# Rattus norvegicus Homer protein homolog 3 (Homer3)

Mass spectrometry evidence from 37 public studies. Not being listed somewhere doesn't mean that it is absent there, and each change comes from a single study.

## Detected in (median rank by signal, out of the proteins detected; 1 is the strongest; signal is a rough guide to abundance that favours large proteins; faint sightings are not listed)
- cerebellum molecular layer | no. 240 of 5100 (1 study)
- cerebellar white matter | no. 500 of 4900 (1 study)
- hippocampus | no. 1100 of 4800 (5 studies, 640 to 1500)
- brain | no. 1000 of 3700 (4 studies, 830 to 1400)
- lung | no. 1400 of 5100 (3 studies, 1200 to 1700)
- Sertoli cells | no. 1700 of 4400 (1 study)
- spleen | no. 1400 of 2600 (1 study)
- glomerulus | no. 2200 of 6200 (1 study)
- cardiomyocytes | no. 2000 of 4700 (2 studies)
- primitive heart tube | no. 2600 of 7100 (1 study)
- heart primordium | no. 2800 of 7200 (1 study)
- NR8383 cells | no. 2600 of 6000 (1 study)
- heart | no. 2800 of 6400 (3 studies, 2600 to 2900)
- heart left ventricle | no. 2200 of 3300 (2 studies)
- kidney tubules | no. 3000 of 5900 (1 study)
- atrial cardiomyocytes | no. 2600 of 4400 (1 study)
- oligodendrocyte precursor cells | no. 2400 of 3400 (1 study)
- testis | no. 3300 of 5600 (1 study)
- kidney | no. 3800 of 7300 (3 studies, 3000 to 3800)
- left ventricle | no. 3500 of 5400 (1 study)
- neurointermediate lobe of pituitary | no. 4300 of 7800 (1 study)
- spinal cord | no. 3800 of 5500 (2 studies, 3400 to 4300)
- bone marrow mesenchymal stromal cells | no. 4500 of 7300 (1 study)

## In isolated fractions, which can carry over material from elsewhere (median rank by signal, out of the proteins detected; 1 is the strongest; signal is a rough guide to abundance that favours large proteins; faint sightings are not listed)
- hippocampus, synaptosomes | no. 160 of 2100 (1 study)

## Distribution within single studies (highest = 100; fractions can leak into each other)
- lung 100, kidney 32, testis 28

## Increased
- membrane-enriched fraction of rat L6 myoblast cell line differentiated into myotubes | 7-day myotubes vs undifferentiated myoblasts | 1.4x (n=3)
- rat primary oligodendrocyte precursor cells differentiated into oligodendrocytes in culture for 72 h after siRNA electroporation | Fbxw7 siRNA knockdown vs non-targeting control siRNA | 1.6x (n=5)
- T10 spinal cord tissue of adult female rats | spinal cord injury vs sham-operated control | quantified only in injury (n=3)

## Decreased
- ventricular heart tissue of 3-week-old rats | Rbm20 knockout vs wild type | 1.5x (n=8)
- hippocampus of 8.5-month-old male rats | NHE6 knockout vs wild type | 1.5x (n=7)

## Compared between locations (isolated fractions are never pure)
- Rattus norvegicus | kidney vs lung | 3.5x lower (n=8, technical repeats)
- heart tissue of rats | left atrium vs left ventricle | 1.6x lower (n=3)
- Rattus norvegicus | lung vs kidney | 2.9x higher (n=4)

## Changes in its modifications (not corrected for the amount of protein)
- S158 phosphorylation (Q9Z2X5): differentiated rat L6 myotubes | DNP vs untreated | 1.7x lower (n=4)
- S158 phosphorylation (Q9Z2X5): differentiated rat L6 myotubes | thapsigargin vs untreated | 1.9x higher (n=4)
- S158 phosphorylation (Q9Z2X5): differentiated rat L6 myotubes | hyperosmotic stress vs untreated | 4.3x higher (n=3)